Title: Glycine max LOC100787992 (26S proteasome regulatory subunit RPN11)

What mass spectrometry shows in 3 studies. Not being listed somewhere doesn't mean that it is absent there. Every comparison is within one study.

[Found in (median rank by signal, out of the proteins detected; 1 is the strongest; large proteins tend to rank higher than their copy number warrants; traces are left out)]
* leaf — no. 450 of 7200 (1 study)
* alternative protein food — no. 2700 of 4300 (1 study)

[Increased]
* roots including hypocotyl of 4-day-old soybean seedlings, cultivar Enrei; flooding (2 days) vs non-flooded, in wild type: 4.7x (n=3)
* roots including hypocotyl of 4-day-old soybean seedlings, flooding-tolerant mutant line; flooding (2 days) vs non-flooded, in mutant line: 6.5x (n=3)